# CTSF (Cathepsin F), Canis lupus [A0A5F4C936]

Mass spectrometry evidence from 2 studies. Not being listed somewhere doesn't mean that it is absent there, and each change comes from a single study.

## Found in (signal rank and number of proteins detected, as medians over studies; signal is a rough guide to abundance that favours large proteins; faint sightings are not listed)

  cerebrospinal fluid [#400 of 1000 (1 study)]
  endothelial colony-forming cells [#1600 of 7200 (1 study)]

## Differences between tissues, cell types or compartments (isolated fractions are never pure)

  SEC fraction 3 (EV-enriched) vs intact CSF [pooled cerebrospinal fluid from dogs]: 4.8-fold lower (n=3)
  SEC fraction 3 vs SEC fraction 5 [pooled cerebrospinal fluid from dogs]: 4-fold lower (n=3)